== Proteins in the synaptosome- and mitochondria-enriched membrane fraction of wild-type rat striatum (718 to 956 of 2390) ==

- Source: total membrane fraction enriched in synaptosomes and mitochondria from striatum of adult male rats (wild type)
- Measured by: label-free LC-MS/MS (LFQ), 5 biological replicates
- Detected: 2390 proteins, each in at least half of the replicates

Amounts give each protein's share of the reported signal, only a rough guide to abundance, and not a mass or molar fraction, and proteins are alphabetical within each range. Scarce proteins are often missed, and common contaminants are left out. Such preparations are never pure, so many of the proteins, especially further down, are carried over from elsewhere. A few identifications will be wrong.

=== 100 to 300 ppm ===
- A0A0G2K3V4
- Aars1, Alanine--tRNA ligase, cytoplasmic  usual location: cytoplasm and nucleus
- Abr, Active breakpoint cluster region-related protein  usual location: cell projection and dendritic spine
- Acaa2, 3-ketoacyl-CoA thiolase, mitochondrial  usual location: mitochondrion
- Ache, Carboxylic ester hydrolase
- Acsbg1, Long-chain-fatty-acid--CoA ligase ACSBG1  usual location: cytoplasm and cytoplasmic vesicle
- Adam23, ADAM metallopeptidase domain 23
- Agk, Acylglycerol kinase, mitochondrial
- Aifm1, Apoptosis-inducing factor 1, mitochondrial  usual location: mitochondrion and cytoplasm
- Alg2, Alpha-1,3/1,6-mannosyltransferase ALG2
- Anxa11, Annexin
- Arpc3, Actin-related protein 2/3 complex subunit 3
- Bdh1, D-beta-hydroxybutyrate dehydrogenase, mitochondrial  usual location: mitochondrion
- Cacnb4, Voltage-dependent L-type calcium channel subunit beta-4
- Cadm4, Cell adhesion molecule 4  usual location: membrane
- Capn2, Calpain-2 catalytic subunit  usual location: cytoplasm and cell membrane
- Cask, Peripheral plasma membrane protein CASK  usual location: nucleus and cytoplasm
- Caskin1, Caskin-1  usual location: cytoplasm
- Cbr3, Carbonyl reductase [NADPH] 3  usual location: cytoplasm
- Cdc37, Hsp90 co-chaperone Cdc37  usual location: cytoplasm
- Cdh2, Cadherin-2  usual location: cell membrane and sarcolemma
- Cfl2, Cofilin 2
- Chchd6, MICOS complex subunit Mic25  usual location: mitochondrion
- Cnrip1, CB1 cannabinoid receptor-interacting protein 1
- Cntn2, Contactin-2  usual location: cell membrane
- Coro1b, Coronin-1B  usual location: cytoplasm and cytoskeleton
- Cryab, Alpha-crystallin B chain  usual location: cytoplasm and nucleus
- Csnk2a1, Casein kinase II subunit alpha  usual location: nucleus
- Ctnna1, Catenin alpha-1
- Ctnnd2, Catenin delta 2
- Cyfip1, Cytoplasmic FMR1-interacting protein
- Cyld, Ubiquitin carboxyl-terminal hydrolase CYLD  usual location: cytoplasm and perinuclear region
- Cyp46a1, Cyp46a1 protein
- Dbt, Dihydrolipoamide acetyltransferase component of pyruvate dehydrogenase complex
- Ddah2, Putative hydrolase DDAH2  usual location: cytoplasm and mitochondrion
- Ddc, Aromatic-L-amino-acid decarboxylase
- Dlg3, Disks large homolog 3
- Dlgap3, DLG associated protein 3
- Dnaja2, DnaJ homolog subfamily A member 2  usual location: membrane
- Dpp10, Inactive dipeptidyl peptidase 10  usual location: cell membrane
- Dynlrb1, Dynein light chain roadblock-type 1  usual location: cytoplasm and cytoskeleton
- Eef1b2, Elongation factor 1-beta
- Epha4, Receptor protein-tyrosine kinase
- Epn1, Epsin-1  usual location: cytoplasm and cell membrane
- Eps15l1, Epidermal growth factor receptor substrate 15-like 1
- Erc2, ERC protein 2  usual location: cytoplasm and synapse
- Fam162a, Protein FAM162A  usual location: mitochondrion
- Folh1, Glutamate carboxypeptidase 2  usual location: cell membrane
- Gabrb3, Gamma-aminobutyric acid receptor subunit beta-3  usual location: postsynaptic cell membrane and cell membrane
- Ganab, Glucosidase II alpha subunit
- Gdap1, Ganglioside-induced differentiation-associated protein 1
- Gdap1l1, Ganglioside-induced differentiation-associated protein 1-like 1
- Gng4, Guanine nucleotide-binding protein subunit gamma
- Gpx1, Glutathione peroxidase 1  usual location: cytoplasm and mitochondrion
- Grb2, Growth factor receptor-bound protein 2  usual location: nucleus and cytoplasm
- Gsk3a, Glycogen synthase kinase-3 alpha
- Gsn, Gelsolin  usual location: secreted and cytoplasm
- Gstz1, Maleylacetoacetate isomerase  usual location: cytoplasm
- H2aj/H2ac25, Histone H2A.J  usual location: nucleus and chromosome
- Hacd3, Very-long-chain (3R)-3-hydroxyacyl-CoA dehydratase
- Hagh, Hydroxyacylglutathione hydrolase, mitochondrial
- Hebp1, Heme-binding protein 1
- Hmgb1, High mobility group protein B1  usual location: nucleus and cytoplasm
- Hnrnph1, Heterogeneous nuclear ribonucleoprotein H  usual location: nucleus and nucleoplasm
- Hnrnpu, Heterogeneous nuclear ribonucleoprotein U  usual location: nucleus and chromosome
- Hpcal4, Hippocalcin-like protein 4
- Hprt1, Hypoxanthine-guanine phosphoribosyltransferase  usual location: cytoplasm
- Hsdl1, Inactive hydroxysteroid dehydrogenase-like protein 1  usual location: mitochondrion
- Inpp4a, Inositol polyphosphate-4-phosphatase type I A  usual location: early endosome membrane and recycling endosome membrane
- Itgav, Integrin subunit alpha V
- Itpa, Inosine triphosphate pyrophosphatase  usual location: cytoplasm
- Ivd, Isovaleryl-CoA dehydrogenase, mitochondrial  usual location: mitochondrion
- Kcna2, Potassium voltage-gated channel subfamily A member 2  usual location: cell membrane and membrane
- Kif5c, Kinesin heavy chain isoform 5C  usual location: cytoplasm and cytoskeleton
- Lasp1, LIM and SH3 domain protein 1  usual location: cytoplasm and cell cortex
- Lingo1
- Ly6h, Lymphocyte antigen 6H
- Mag, Myelin-associated glycoprotein  usual location: cell membrane and membrane raft
- Mapk3, Mitogen-activated protein kinase 3  usual location: cytoplasm and nucleus
- Mccc1, Methylcrotonoyl-CoA carboxylase subunit alpha, mitochondrial  usual location: mitochondrion
- Mff, Mitochondrial fission factor  usual location: mitochondrion and peroxisome
- Mgll, Monoglyceride lipase  usual location: cytoplasm and cytosol
- Mrps36
- Mt-nd5, NADH-ubiquinone oxidoreductase chain 5  usual location: mitochondrion
- Mtch1, Mitochondrial carrier homolog 1
- Mthfd1, C-1-tetrahydrofolate synthase, cytoplasmic  usual location: cytoplasm
- Mtx2, Metaxin 2
- Myl12b/Rlc-a, Myosin regulatory light chain 12B
- Myo6, Unconventional myosin-VI
- Nap1l4, Nucleosome assembly protein 1-like 4  usual location: nucleus and cytoplasm
- Nars1, Asparagine--tRNA ligase, cytoplasmic
- Ncald, Neurocalcin-delta
- Ndrg1, Protein NDRG1  usual location: cytoplasm and cytosol
- Ndufa3, NADH dehydrogenase [ubiquinone] 1 alpha subcomplex subunit 3
- Ndufb11, NADH dehydrogenase [ubiquinone] 1 beta subcomplex subunit 11, mitochondrial
- Ndufb6
- Ndufs5, NADH dehydrogenase [ubiquinone] iron-sulfur protein 5
- Nefm, Neurofilament medium polypeptide  usual location: cytoplasm and cytoskeleton
- Nherf1, Na(+)/H(+) exchange regulatory cofactor NHE-RF1  usual location: cytoplasm and apical cell membrane
- Ociad1, OCIA domain-containing protein 1  usual location: endosome
- Ogdhl, 2-oxoglutarate dehydrogenase-like, mitochondrial  usual location: mitochondrion
- Ola1, Obg-like ATPase 1  usual location: cytoplasm and nucleus
- Pabpc1, Polyadenylate-binding protein 1  usual location: cytoplasm and stress granule
- Pals2, Protein associated with LIN7 2, MAGUK p55 family member
- Pcbp2, Poly(RC) binding protein 2
- Pccb
- Pdcd6ip, Programmed cell death 6-interacting protein  usual location: cytoplasm and cytosol
- Pdia6, Protein disulfide-isomerase A6  usual location: endoplasmic reticulum and cell membrane
- Pdk2, [Pyruvate dehydrogenase (acetyl-transferring)] kinase isozyme 2, mitochondrial  usual location: mitochondrion
- Pdk3
- Pgm2l1, Phosphoglucomutase 2-like 1
- Phyhipl, Phytanoyl-CoA hydroxylase-interacting protein-like
- Pip4k2b, Phosphatidylinositol 5-phosphate 4-kinase type-2 beta  usual location: endoplasmic reticulum and cell membrane
- Por, NADPH--cytochrome P450 reductase  usual location: endoplasmic reticulum
- Ppid, Peptidyl-prolyl cis-trans isomerase D  usual location: cytoplasm and nucleus
- Ppp3cb, Serine/threonine-protein phosphatase 2B catalytic subunit beta isoform  usual location: cytoplasm
- Prkar1a, cAMP-dependent protein kinase type I-alpha regulatory subunit  usual location: cell membrane
- Prkcsh, Glucosidase 2 subunit beta
- Prps1, Ribose-phosphate pyrophosphokinase 1
- Prrt3, Proline-rich transmembrane protein 3
- Psmb5, Proteasome subunit beta type-5  usual location: cytoplasm and nucleus
- Psmd1, 26S proteasome non-ATPase regulatory subunit 1
- Ptprs, Receptor-type tyrosine-protein phosphatase S  usual location: cell membrane and cell projection
- Pygm, Glycogen phosphorylase, muscle form
- Rab10, Ras-related protein Rab-10  usual location: cytoplasmic vesicle membrane and Golgi
- Rab18, Ras-related protein Rab-18  usual location: endoplasmic reticulum and Golgi
- Rpl13a, Large ribosomal subunit protein uL13  usual location: cytoplasm
- Rpl23, Large ribosomal subunit protein uL14  usual location: cytoplasm
- Rpl27, Large ribosomal subunit protein eL27  usual location: cytoplasm and cytosol
- Rpl6, Large ribosomal subunit protein eL6  usual location: cytoplasm and cytosol
- Rpl8, Large ribosomal subunit protein uL2  usual location: cytoplasm
- Rps16, Small ribosomal subunit protein uS9  usual location: cytoplasm and nucleus
- Rps2, Small ribosomal subunit protein uS5  usual location: cytoplasm and nucleus
- Rps25, Small ribosomal subunit protein eS25  usual location: cytoplasm
- Rps26, Small ribosomal subunit protein eS26  usual location: cytoplasm and cytosol
- Rps3a, Small ribosomal subunit protein eS1  usual location: cytoplasm and nucleus
- Rps5, Small ribosomal subunit protein uS7  usual location: cytoplasm and nucleus
- Rps8, Small ribosomal subunit protein eS8  usual location: cytoplasm and membrane
- Rps9, Small ribosomal subunit protein uS4  usual location: cytoplasm and nucleus
- S100a13
- Sbf1, SET binding factor 1
- Scp2, Sterol carrier protein 2  usual location: peroxisome and cytoplasm
- Sdhc, Succinate dehydrogenase cytochrome b560 subunit, mitochondrial
- Slc2a3, Solute carrier family 2, facilitated glucose transporter member 3  usual location: cell membrane and perikaryon
- Taldo1, Transaldolase  usual location: nucleus and cytoplasm
- Tln2, Talin 2
- Tpd52, Tumor protein D52
- Trim2, Tripartite motif-containing protein 2
- Txnl1, Thioredoxin-like protein 1  usual location: cytoplasm and nucleus
- Ugp2, UTP--glucose-1-phosphate uridylyltransferase
- Uqcrq, Cytochrome b-c1 complex subunit 8  usual location: mitochondrion
- Vapb, Vesicle-associated membrane protein-associated protein B  usual location: endoplasmic reticulum
- Wfs1, Wolframin ER transmembrane glycoprotein
- Ykt6, Synaptobrevin homolog YKT6  usual location: cytoplasm and cytosol

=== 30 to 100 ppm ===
- Abi2, Abl-interactor 2
- Acsf2, Medium-chain acyl-CoA ligase ACSF2, mitochondrial  usual location: mitochondrion
- Agap2, Arf-GAP with GTPase, ANK repeat and PH domain-containing protein 2  usual location: cytoplasm and nucleus
- Ak4, Adenylate kinase 4, mitochondrial  usual location: mitochondrion
- Aldh3a2, Aldehyde dehydrogenase family 3 member A2  usual location: microsome membrane and endoplasmic reticulum
- Ap1m1, AP-1 complex subunit mu-1  usual location: cytoplasmic vesicle and clathrin-coated vesicle membrane
- Aprt, Adenine phosphoribosyltransferase  usual location: cytoplasm
- Arhgef2, Rho guanine nucleotide exchange factor 2  usual location: cytoplasm and cytoskeleton
- Arl8b, ADP-ribosylation factor-like protein 8B  usual location: late endosome membrane and lysosome
- Cacna2d3, Voltage-dependent calcium channel subunit alpha-2/delta-3  usual location: membrane
- Camk4, Calcium/calmodulin-dependent protein kinase type IV  usual location: cytoplasm and nucleus
- Cend1, Cell cycle exit and neuronal differentiation protein 1  usual location: membrane
- Ckap5, Cytoskeleton-associated protein 5
- Clta, Clathrin light chain A  usual location: cytoplasmic vesicle membrane and membrane
- Clu, Clusterin  usual location: secreted and nucleus
- Cpe, Carboxypeptidase E  usual location: cytoplasmic vesicle and secretory vesicle
- Cspg5, Chondroitin sulfate proteoglycan 5  usual location: cell membrane and synaptic cell membrane
- Ctnna2, Catenin alpha-2
- Cttn, Src substrate cortactin  usual location: cytoplasm and cytoskeleton
- Cyb5r1, NADH-cytochrome b5 reductase 1  usual location: membrane
- Diras2
- Eef1d, Elongation factor 1-delta  usual location: nucleus
- Efr3b
- Eif4h, Eukaryotic translation initiation factor 4H  usual location: cytoplasm and perinuclear region
- Esd, S-formylglutathione hydrolase  usual location: cytoplasm and cytoplasmic vesicle
- Fabp7, Fatty acid-binding protein, brain  usual location: cytoplasm
- Fkbp2, Peptidyl-prolyl cis-trans isomerase
- Gad1, Glutamate decarboxylase 1
- Git1, ARF GTPase-activating protein GIT1  usual location: cytoplasm and synapse
- Gk, Glycerol kinase  usual location: mitochondrion and nucleus
- Gnas, Guanine nucleotide-binding protein G(s) subunit alpha isoforms short  usual location: cell membrane
- Gpm6b, Neuronal membrane glycoprotein M6-b  usual location: membrane and cell membrane
- Gpx4, Phospholipid hydroperoxide glutathione peroxidase  usual location: nucleus and nucleolus
- Gsk3b, Glycogen synthase kinase-3 beta  usual location: cytoplasm and nucleus
- H1-4, Histone H1.4  usual location: nucleus and chromosome
- Hint1, Adenosine 5'-monophosphoramidase HINT1  usual location: cytoplasm and nucleus
- Kif2a, Kinesin-like protein KIF2A  usual location: cytoplasm and cytoskeleton
- LOC682489
- Madd, MAP kinase-activating death domain protein  usual location: cell membrane and cytoplasm
- Map1lc3a, Microtubule-associated protein 1 light chain 3 alpha  usual location: endomembrane system and cytoplasmic vesicle
- Mccc2, Methylcrotonoyl-CoA carboxylase beta chain, mitochondrial  usual location: mitochondrion
- Mgst3, Microsomal glutathione S-transferase 3
- Mt-nd4, NADH-ubiquinone oxidoreductase chain 4  usual location: mitochondrion
- Naxe, NAD(P)H-hydrate epimerase  usual location: mitochondrion and secreted
- Nceh1, Neutral cholesterol ester hydrolase 1  usual location: cell membrane and microsome
- Pacs1, Phosphofurin acidic cluster sorting protein 1  usual location: Golgi
- Pcca, Propionyl-CoA carboxylase alpha chain, mitochondrial  usual location: mitochondrion
- Pck2, Phosphoenolpyruvate carboxykinase [GTP], mitochondrial
- Pgd, 6-phosphogluconate dehydrogenase, decarboxylating  usual location: cytoplasm
- Pin1, Peptidyl-prolyl cis-trans isomerase
- Ppp1cb, Serine/threonine-protein phosphatase PP1-beta catalytic subunit  usual location: cytoplasm and nucleus
- Ppp2r4, Serine/threonine-protein phosphatase 2A activator
- Prrt2, Proline-rich transmembrane protein 2  usual location: cell membrane and presynaptic cell membrane
- Psmb1, Proteasome subunit beta type-1  usual location: cytoplasm and nucleus
- Psmd11, 26S proteasome non-ATPase regulatory subunit 11  usual location: nucleus and cytoplasm
- Rab3b, Ras-related protein Rab-3B  usual location: cell membrane and Golgi
- Rad23b, UV excision repair protein RAD23 homolog B  usual location: nucleus and cytoplasm
- Rapgef2, Rap guanine nucleotide exchange factor 2  usual location: cell membrane and cytoplasm
- Rcn1, Reticulocalbin-1
- Rhot1, Mitochondrial Rho GTPase  usual location: mitochondrion
- Rpl18a, Large ribosomal subunit protein eL20  usual location: cytoplasm
- Rpl23a, Large ribosomal subunit protein uL23  usual location: cytoplasm and nucleus
- Rpl30, Large ribosomal subunit protein eL30  usual location: cytoplasm
- Rpl31, Large ribosomal subunit protein eL31  usual location: cytoplasm
- Rplp1, Large ribosomal subunit protein P1
- Rps17, Small ribosomal subunit protein eS17  usual location: cytoplasm and nucleus
- Rps28, Small ribosomal subunit protein eS28  usual location: cytoplasm and cytosol
- Sars1, Serine--tRNA ligase, cytoplasmic  usual location: cytoplasm and nucleus
- Scamp5, Secretory carrier-associated membrane protein 5  usual location: cell membrane and Golgi
- Sirt5, NAD-dependent protein deacylase sirtuin-5, mitochondrial  usual location: mitochondrion and cytoplasm
- Slc12a2, Solute carrier family 12 member 2
- Snd1, Staphylococcal nuclease domain-containing protein 1  usual location: cytoplasm and nucleus
- Stx12, Syntaxin-12  usual location: endosome membrane and Golgi
- Syngr3, Synaptogyrin 3
- Syt12, Synaptotagmin-12  usual location: cytoplasmic vesicle and secretory vesicle
- Syt7, Synaptotagmin-7  usual location: cell membrane and presynaptic cell membrane
- Tpp2, Tripeptidyl-peptidase 2  usual location: cytoplasm and nucleus
- Tppp3, Tubulin polymerization-promoting protein family member 3  usual location: cytoplasm and cytoskeleton
- Tprg1l, Tumor protein p63-regulated gene 1-like protein  usual location: cytoplasmic vesicle and secretory vesicle
- Tpt1, Translationally-controlled tumor protein  usual location: cytoplasm
- Trap1, Heat shock protein 75 kDa, mitochondrial  usual location: mitochondrion
- Ubqln2, Ubiquilin 2
- Vps26b, VPS26 retromer complex component B
- Vps45, Vacuolar protein sorting-associated protein 45  usual location: Golgi and endosome membrane
- Vta1, Vesicle trafficking 1